**Tyr-Pro**

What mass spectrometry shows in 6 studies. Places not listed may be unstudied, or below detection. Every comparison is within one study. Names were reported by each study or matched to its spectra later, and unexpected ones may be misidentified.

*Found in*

cultured cells (Eggerthella lenta) — 1 study
cultured cells (Fusobacterium nucleatum) — 1 study
jejunum lumen (Homo sapiens) — 1 study
feces (Homo sapiens) — 1 study
intestinal lumen (Homo sapiens) — 1 study
stool (Homo sapiens) — 1 study
gill (Palaemon serratus) — 1 study
gonad (Palaemon serratus) — 1 study
hepatopancreas (Palaemon serratus) — 1 study
cultured cells (Veillonella parvula) — 1 study
feces (microbial community with Homo sapiens) — 1 study

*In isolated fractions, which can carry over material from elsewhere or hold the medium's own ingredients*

cultured cells, culture medium (Veillonella parvula) — 1 study

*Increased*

age 2 months vs birth [feces of infants and young children]: 2.6-fold (n=40)
age 6 months vs birth [feces of infants and young children]: 2.6-fold (n=40)

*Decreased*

lactate plus nitrate vs lactate alone [spent culture medium of Veillonella parvula grown anaerobically in SK medium]: 2.4-fold (n=3)
male vs female gonads [gonads of adult male Palaemon serratus prawns vs gonads of adult female Palaemon serratus prawns]: 4.6-fold (n=10)